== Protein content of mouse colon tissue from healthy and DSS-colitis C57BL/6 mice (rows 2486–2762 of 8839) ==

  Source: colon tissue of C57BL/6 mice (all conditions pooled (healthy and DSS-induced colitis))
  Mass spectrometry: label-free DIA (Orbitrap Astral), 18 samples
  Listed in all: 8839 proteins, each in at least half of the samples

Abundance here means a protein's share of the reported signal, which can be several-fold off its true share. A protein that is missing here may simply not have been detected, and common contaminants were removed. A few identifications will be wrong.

2486. Ada, Adenosine deaminase: 57 ppm
2487. Dera, Deoxyribose-phosphate aldolase: 57 ppm
2488. F2, Prothrombin: 57 ppm
2489. Map1b, Microtubule-associated protein 1B: 57 ppm
2490. Mrpl2, Large ribosomal subunit protein uL2m: 57 ppm
2491. Psat1, Phosphoserine aminotransferase: 57 ppm
2492. Lamtor4, Ragulator complex protein LAMTOR4: 57 ppm
2493. P01634, Ig kappa chain V-V region MOPC 21: 57 ppm
2494. Lamc2, Laminin subunit gamma-2: 57 ppm
2495. Rep15, Rab15 effector protein: 57 ppm
2496. Ubap2l, Ubiquitin-associated protein 2-like: 57 ppm
2497. Arpc1a, Actin-related protein 2/3 complex subunit 1A: 57 ppm
2498. Tnks1bp1, 182 kDa tankyrase-1-binding protein: 57 ppm
2499. Kmt5a, N-lysine methyltransferase KMT5A: 57 ppm
2500. Rbpms, RNA-binding protein with multiple splicing: 57 ppm
2501. Sgcb, Beta-sarcoglycan: 57 ppm
2502. Sgcd, Delta-sarcoglycan: 57 ppm
2503. Cds2, Phosphatidate cytidylyltransferase 2: 57 ppm
2504. Ces2a, Pyrethroid hydrolase Ces2a: 57 ppm
2505. Ank3, Ankyrin-3: 57 ppm
2506. Sphk2, Sphingosine kinase 2: 57 ppm
2507. Mrpl14, Large ribosomal subunit protein uL14m: 57 ppm
2508. Adipoq, Adiponectin: 57 ppm
2509. Man2b1, Lysosomal alpha-mannosidase: 57 ppm
2510. Hagh, Hydroxyacylglutathione hydrolase, mitochondrial: 57 ppm
2511. Smarca4, SWI/SNF-related matrix-associated actin-dependent regulator of chromatin subfamily A member 4: 57 ppm
2512. Eif2b4, Translation initiation factor eIF2B subunit delta: 57 ppm
2513. Tubb3, Tubulin beta-3 chain: 56 ppm
2514. Pip4k2c, Phosphatidylinositol 5-phosphate 4-kinase type-2 gamma: 56 ppm
2515. Mfsd10, Major facilitator superfamily domain-containing protein 10: 56 ppm
2516. Sh2d4a, SH2 domain-containing protein 4A: 56 ppm
2517. H2-Aa, H-2 class II histocompatibility antigen, A-B alpha chain: 56 ppm
2518. Ubl5, Ubiquitin-like protein 5: 56 ppm
2519. Nudt5, ADP-sugar pyrophosphatase: 56 ppm
2520. Mrps27, Small ribosomal subunit protein mS27: 56 ppm
2521. Sf3b5, Splicing factor 3B subunit 5: 56 ppm
2522. Slc2a1, Solute carrier family 2, facilitated glucose transporter member 1: 56 ppm
2523. Tm9sf1, Transmembrane 9 superfamily member 1: 56 ppm
2524. Zc3h15, Zinc finger CCCH domain-containing protein 15: 56 ppm
2525. Gbe1, 1,4-alpha-glucan-branching enzyme: 56 ppm
2526. Ambp, Protein AMBP: 56 ppm
2527. Uckl1, Uridine-cytidine kinase-like 1: 56 ppm
2528. Cdk2, Cyclin-dependent kinase 2: 56 ppm
2529. Dhrs7b, Dehydrogenase/reductase SDR family member 7B: 56 ppm
2530. Vrk1, Serine/threonine-protein kinase VRK1: 56 ppm
2531. P2rx4, P2X purinoceptor 4: 56 ppm
2532. Npl, N-acetylneuraminate lyase: 56 ppm
2533. Tsfm, Elongation factor Ts, mitochondrial: 56 ppm
2534. Naip1, Baculoviral IAP repeat-containing protein 1a: 56 ppm
2535. Ampd3, AMP deaminase 3: 56 ppm
2536. Itih2, Inter-alpha-trypsin inhibitor heavy chain H2: 56 ppm
2537. Slk, STE20-like serine/threonine-protein kinase: 56 ppm
2538. Scn7a, Sodium channel protein type 7 subunit alpha: 56 ppm
2539. Oga, Protein O-GlcNAcase: 55 ppm
2540. Pls3, Plastin-3: 55 ppm
2541. Ssh3, Protein phosphatase Slingshot homolog 3: 55 ppm
2542. Sirpa, Tyrosine-protein phosphatase non-receptor type substrate 1: 55 ppm
2543. Glipr2, Golgi-associated plant pathogenesis-related protein 1: 55 ppm
2544. Pcnp, PEST proteolytic signal-containing nuclear protein: 55 ppm
2545. Smc3, Structural maintenance of chromosomes protein 3: 55 ppm
2546. Ctps1, CTP synthase 1: 55 ppm
2547. Rbms3, RNA-binding motif, single-stranded-interacting protein 3: 55 ppm
2548. Apoa2, Apolipoprotein A-II: 55 ppm
2549. Llgl2, LLGL scribble cell polarity complex component 2: 55 ppm
2550. Sting1, Stimulator of interferon genes protein: 55 ppm
2551. Mtif2, Translation initiation factor IF-2, mitochondrial: 55 ppm
2552. Dysf, Dysferlin: 55 ppm
2553. Sema4b, Semaphorin-4B: 55 ppm
2554. Hnrnpll, Heterogeneous nuclear ribonucleoprotein L-like: 55 ppm
2555. Itm2b, Integral membrane protein 2B: 55 ppm
2556. Neu1, Sialidase-1: 55 ppm
2557. Pias4, E3 SUMO-protein ligase PIAS4: 55 ppm
2558. Mrpl18, Large ribosomal subunit protein uL18m: 55 ppm
2559. Umps, Uridine 5'-monophosphate synthase: 55 ppm
2560. Ccdc9, Coiled-coil domain-containing protein 9: 55 ppm
2561. St3gal4, CMP-N-acetylneuraminate-beta-galactosamide-alpha-2,3-sialyltransferase 4: 55 ppm
2562. Pygl, Glycogen phosphorylase, liver form: 55 ppm
2563. Tia1, Cytotoxic granule associated RNA binding protein TIA1: 55 ppm
2564. Mrpl11, Large ribosomal subunit protein uL11m: 55 ppm
2565. Celf1, CUGBP Elav-like family member 1: 55 ppm
2566. Atp6v1c2, V-type proton ATPase subunit C 2: 55 ppm
2567. Edc4, Enhancer of mRNA-decapping protein 4: 55 ppm
2568. Eipr1, EARP and GARP complex-interacting protein 1: 55 ppm
2569. Gcdh, Glutaryl-CoA dehydrogenase, mitochondrial: 55 ppm
2570. Mavs, Mitochondrial antiviral-signaling protein: 55 ppm
2571. Txndc9, Thioredoxin domain-containing protein 9: 55 ppm
2572. Czib, CXXC motif containing zinc binding protein: 55 ppm
2573. Nup133, Nuclear pore complex protein Nup133: 55 ppm
2574. Mccc2, Methylcrotonoyl-CoA carboxylase beta chain, mitochondrial: 55 ppm
2575. Lrrfip1, Leucine-rich repeat flightless-interacting protein 1: 55 ppm
2576. Gvin1, Interferon-induced very large GTPase 1: 55 ppm
2577. Cybb, NADPH oxidase 2: 55 ppm
2578. Dap3, Small ribosomal subunit protein mS29: 55 ppm
2579. Mrpl58, Large ribosomal subunit protein mL62: 54 ppm
2580. Exoc4, Exocyst complex component 4: 54 ppm
2581. Stab1, Stabilin-1: 54 ppm
2582. Slc44a2, Choline transporter-like protein 2: 54 ppm
2583. Fat3, Protocadherin Fat 3: 54 ppm
2584. Ankfy1, Rabankyrin-5: 54 ppm
2585. Reep5, Receptor expression-enhancing protein 5: 54 ppm
2586. Xpo7, Exportin-7: 54 ppm
2587. Polr2a, DNA-directed RNA polymerase II subunit RPB1: 54 ppm
2588. Ush1c, Harmonin: 54 ppm
2589. Impa2, Inositol monophosphatase 2: 54 ppm
2590. Cog3, Conserved oligomeric Golgi complex subunit 3: 54 ppm
2591. Slc27a4, Long-chain fatty acid transport protein 4: 54 ppm
2592. Agpat1, 1-acyl-sn-glycerol-3-phosphate acyltransferase alpha: 54 ppm
2593. Snap23, Synaptosomal-associated protein 23: 54 ppm
2594. Sec24a, Protein transport protein Sec24A: 54 ppm
2595. Ric8a, Chaperone Ric-8A: 54 ppm
2596. Emc4, ER membrane protein complex subunit 4: 54 ppm
2597. Fanca, Fanconi anemia group A protein homolog: 54 ppm
2598. Far1, Fatty acyl-CoA reductase 1: 54 ppm
2599. Klc1, Kinesin light chain 1: 54 ppm
2600. Dpp7, Dipeptidyl peptidase 2: 54 ppm
2601. Mecp2, Methyl-CpG-binding protein 2: 54 ppm
2602. Bag1, BAG family molecular chaperone regulator 1: 54 ppm
2603. Sccpdh, Saccharopine dehydrogenase-like oxidoreductase: 54 ppm
2604. Maob, Amine oxidase [flavin-containing] B: 54 ppm
2605. Plekhb2, Pleckstrin homology domain-containing family B member 2: 54 ppm
2606. Lss, Lanosterol synthase: 54 ppm
2607. Fnbp1, Formin-binding protein 1: 54 ppm
2608. Tmem126a, Transmembrane protein 126A: 54 ppm
2609. Paip1, Polyadenylate-binding protein-interacting protein 1: 54 ppm
2610. Emc10, ER membrane protein complex subunit 10: 54 ppm
2611. Pld3, 5'-3' exonuclease PLD3: 54 ppm
2612. Pafah2, Platelet-activating factor acetylhydrolase 2, cytoplasmic: 54 ppm
2613. Cog6, Conserved oligomeric Golgi complex subunit 6: 54 ppm
2614. Capn5, Calpain-5: 54 ppm
2615. Cdk17, Cyclin-dependent kinase 17: 54 ppm
2616. Fam20b, Glycosaminoglycan xylosylkinase: 54 ppm
2617. Mrps26, Small ribosomal subunit protein mS26: 54 ppm
2618. Alcam, CD166 antigen: 54 ppm
2619. Timm17b, Mitochondrial import inner membrane translocase subunit Tim17-B: 53 ppm
2620. Heph, Hephaestin: 53 ppm
2621. Map7, Ensconsin: 53 ppm
2622. Tmed3, Transmembrane emp24 domain-containing protein 3: 53 ppm
2623. Dpm3, Dolichol-phosphate mannosyltransferase subunit 3: 53 ppm
2624. Lrrk2, Leucine-rich repeat serine/threonine-protein kinase 2: 53 ppm
2625. Adpgk, ADP-dependent glucokinase: 53 ppm
2626. Epb41, Protein 4.1: 53 ppm
2627. Prkca, Protein kinase C alpha type: 53 ppm
2628. S100a9, Protein S100-A9: 53 ppm
2629. Pds5b, Sister chromatid cohesion protein PDS5 homolog B: 53 ppm
2630. Sh3glb1, Endophilin-B1: 53 ppm
2631. Rab22a, Ras-related protein Rab-22A: 53 ppm
2632. Rida, 2-iminobutanoate/2-iminopropanoate deaminase: 53 ppm
2633. Strn4, Striatin-4: 53 ppm
2634. Chil3, Chitinase-like protein 3: 53 ppm
2635. Uba7, Ubiquitin-like modifier-activating enzyme 7: 53 ppm
2636. Mrpl41, Large ribosomal subunit protein mL41: 53 ppm
2637. G3bp2, Ras GTPase-activating protein-binding protein 2: 53 ppm
2638. Abcb1a, ATP-dependent translocase ABCB1: 53 ppm
2639. Rdh14, Retinol dehydrogenase 14: 53 ppm
2640. Mrps6, Small ribosomal subunit protein bS6m: 53 ppm
2641. Dnajc9, DnaJ homolog subfamily C member 9: 53 ppm
2642. Hspbp1, Hsp70-binding protein 1: 53 ppm
2643. Slc44a1, Choline transporter-like protein 1: 53 ppm
2644. Cog2, Conserved oligomeric Golgi complex subunit 2: 53 ppm
2645. Abhd16a, Phosphatidylserine lipase ABHD16A: 53 ppm
2646. Gosr1, Golgi SNAP receptor complex member 1: 53 ppm
2647. Exosc6, Exosome complex component MTR3: 53 ppm
2648. Fblim1, Filamin-binding LIM protein 1: 53 ppm
2649. Fbxo6, F-box only protein 6: 53 ppm
2650. Fam107b, Protein FAM107B: 53 ppm
2651. Jpt2, Jupiter microtubule associated homolog 2: 53 ppm
2652. Fam136a, Protein FAM136A: 53 ppm
2653. Mindy1, Ubiquitin carboxyl-terminal hydrolase MINDY-1: 53 ppm
2654. Taok3, Serine/threonine-protein kinase TAO3: 53 ppm
2655. Cdk1, Cyclin-dependent kinase 1: 53 ppm
2656. Tapbpl, Tapasin-related protein: 53 ppm
2657. Scyl1, N-terminal kinase-like protein: 53 ppm
2658. Frg1, Protein FRG1: 53 ppm
2659. Arhgdib, Rho GDP-dissociation inhibitor 2: 53 ppm
2660. Snrpb2, U2 small nuclear ribonucleoprotein B'': 52 ppm
2661. Dnajc10, DnaJ homolog subfamily C member 10: 52 ppm
2662. Gatd1, Glutamine amidotransferase-like class 1 domain-containing protein 1: 52 ppm
2663. Heatr3, HEAT repeat-containing protein 3: 52 ppm
2664. Rfc5, Replication factor C subunit 5: 52 ppm
2665. Arpp19, cAMP-regulated phosphoprotein 19: 52 ppm
2666. Clasp2, CLIP-associating protein 2: 52 ppm
2667. Fdx1, Adrenodoxin, mitochondrial: 52 ppm
2668. Ear2, Eosinophil cationic protein 2: 52 ppm
2669. Eif2b5, Translation initiation factor eIF2B subunit epsilon: 52 ppm
2670. Ptk2b, Protein-tyrosine kinase 2-beta: 52 ppm
2671. Emc6, ER membrane protein complex subunit 6: 52 ppm
2672. Serhl, Serine hydrolase-like protein: 52 ppm
2673. Puf60, Poly(U)-binding-splicing factor PUF60: 52 ppm
2674. Nme3, Nucleoside diphosphate kinase 3: 52 ppm
2675. Pnkp, Bifunctional polynucleotide phosphatase/kinase: 52 ppm
2676. Nudt14, Uridine diphosphate glucose pyrophosphatase NUDT14: 52 ppm
2677. Chordc1, Cysteine and histidine-rich domain-containing protein 1: 52 ppm
2678. Rpia, Ribose-5-phosphate isomerase: 52 ppm
2679. Gclc, Glutamate--cysteine ligase catalytic subunit: 52 ppm
2680. Zbp1, Z-DNA-binding protein 1: 52 ppm
2681. Elmo2, Engulfment and cell motility protein 2: 52 ppm
2682. Igfbp7, Insulin-like growth factor-binding protein 7: 52 ppm
2683. Pin1, Peptidyl-prolyl cis-trans isomerase NIMA-interacting 1: 52 ppm
2684. Pals2, Protein PALS2: 52 ppm
2685. Ang4, Angiogenin-4: 52 ppm
2686. Ap1g2, AP-1 complex subunit gamma-like 2: 52 ppm
2687. Kiaa2013, Uncharacterized protein KIAA2013: 52 ppm
2688. Rbmx, RNA-binding motif protein, X chromosome: 52 ppm
2689. Epn1, Epsin-1: 52 ppm
2690. Cfb, Complement factor B: 52 ppm
2691. Cpsf7, Cleavage and polyadenylation specificity factor subunit 7: 52 ppm
2692. Degs2, Sphingolipid delta(4)-desaturase/C4-monooxygenase DES2: 52 ppm
2693. Ankrd44, Serine/threonine-protein phosphatase 6 regulatory ankyrin repeat subunit B: 52 ppm
2694. Tsr2, Pre-rRNA-processing protein TSR2 homolog: 52 ppm
2695. Tmem214, Transmembrane protein 214: 52 ppm
2696. Arhgef1, Rho guanine nucleotide exchange factor 1: 52 ppm
2697. Babam2, BRISC and BRCA1-A complex member 2: 52 ppm
2698. Stub1, E3 ubiquitin-protein ligase CHIP: 52 ppm
2699. Ogt, UDP-N-acetylglucosamine--peptide N-acetylglucosaminyltransferase 110 kDa subunit: 51 ppm
2700. Myo1e, Unconventional myosin-Ie: 51 ppm
2701. Usp10, Ubiquitin carboxyl-terminal hydrolase 10: 51 ppm
2702. Irf3, Interferon regulatory factor 3: 51 ppm
2703. Adprs, ADP-ribosylhydrolase ARH3: 51 ppm
2704. Rab32, Ras-related protein Rab-32: 51 ppm
2705. Sympk, Symplekin: 51 ppm
2706. Hsdl1, Inactive hydroxysteroid dehydrogenase-like protein 1: 51 ppm
2707. Yme1l1, ATP-dependent zinc metalloprotease YME1L1: 51 ppm
2708. Mrps22, Small ribosomal subunit protein mS22: 51 ppm
2709. Erlin1, Erlin-1: 51 ppm
2710. Itpr3, Inositol 1,4,5-trisphosphate-gated calcium channel ITPR3: 51 ppm
2711. Stk25, Serine/threonine-protein kinase 25: 51 ppm
2712. Naa10, N-alpha-acetyltransferase 10: 51 ppm
2713. Setd3, Actin-histidine N-methyltransferase: 51 ppm
2714. Dnajb4, DnaJ homolog subfamily B member 4: 51 ppm
2715. G6pc3, Glucose-6-phosphatase 3: 51 ppm
2716. Hsd3b3, 3 beta-hydroxysteroid dehydrogenase/Delta 5-->4-isomerase type 3: 51 ppm
2717. Dusp12, Dual specificity protein phosphatase 12: 51 ppm
2718. Pml, Protein PML: 51 ppm
2719. Gnaq, Guanine nucleotide-binding protein G(q) subunit alpha: 51 ppm
2720. Parp1, Poly [ADP-ribose] polymerase 1: 51 ppm
2721. Syngr3, Synaptogyrin-3: 51 ppm
2722. Tbrg4, FAST kinase domain-containing protein 4: 51 ppm
2723. Aqp1, Aquaporin-1: 51 ppm
2724. Mrpl13, Large ribosomal subunit protein uL13m: 51 ppm
2725. Cog4, Conserved oligomeric Golgi complex subunit 4: 51 ppm
2726. Ublcp1, Ubiquitin-like domain-containing CTD phosphatase 1: 51 ppm
2727. Psmg1, Proteasome assembly chaperone 1: 51 ppm
2728. Sephs2, Selenide, water dikinase 2: 51 ppm
2729. Fundc2, FUN14 domain-containing protein 2: 51 ppm
2730. Mrpl50, Large ribosomal subunit protein mL50: 51 ppm
2731. Mrpl4, Large ribosomal subunit protein uL4m: 51 ppm
2732. Zzef1, Zinc finger ZZ-type and EF-hand domain-containing protein 1: 51 ppm
2733. Sqstm1, Sequestosome-1: 51 ppm
2734. Nmi, N-myc-interactor: 51 ppm
2735. Cgref1, Cell growth regulator with EF hand domain protein 1: 51 ppm
2736. Ubfd1, Ubiquitin domain-containing protein UBFD1: 50 ppm
2737. Aadac, Arylacetamide deacetylase: 50 ppm
2738. Nolc1, Nucleolar and coiled-body phosphoprotein 1: 50 ppm
2739. Cask, Peripheral plasma membrane protein CASK: 50 ppm
2740. Decr2, Peroxisomal 2,4-dienoyl-CoA reductase [(3E)-enoyl-CoA-producing]: 50 ppm
2741. Nln, Neurolysin, mitochondrial: 50 ppm
2742. Htra2, Serine protease HTRA2, mitochondrial: 50 ppm
2743. Pfdn5, Prefoldin subunit 5: 50 ppm
2744. Itpr1, Inositol 1,4,5-trisphosphate-gated calcium channel ITPR1: 50 ppm
2745. Lcn2, Neutrophil gelatinase-associated lipocalin: 50 ppm
2746. Zmpste24, CAAX prenyl protease 1 homolog: 50 ppm
2747. Dis3, Exosome complex exonuclease RRP44: 50 ppm
2748. Xpo5, Exportin-5: 50 ppm
2749. Tbcd, Tubulin-specific chaperone D: 50 ppm
2750. Efnb1, Ephrin-B1: 50 ppm
2751. Pbxip1, Pre-B-cell leukemia transcription factor-interacting protein 1: 50 ppm
2752. Pde3a, cGMP-inhibited 3',5'-cyclic phosphodiesterase 3A: 50 ppm
2753. Bin1, Myc box-dependent-interacting protein 1: 50 ppm
2754. Arhgap27, Rho GTPase-activating protein 27: 50 ppm
2755. Atad2, ATPase family AAA domain-containing protein 2: 50 ppm
2756. Ripk3, Receptor-interacting serine/threonine-protein kinase 3: 50 ppm
2757. Vps36, Vacuolar protein-sorting-associated protein 36: 50 ppm
2758. Tep1, Telomerase protein component 1: 50 ppm
2759. Yipf4, Protein YIPF4: 50 ppm
2760. Surf1, Surfeit locus protein 1: 50 ppm
2761. Hmox2, Heme oxygenase 2: 50 ppm
2762. Golga5, Golgin subfamily A member 5: 50 ppm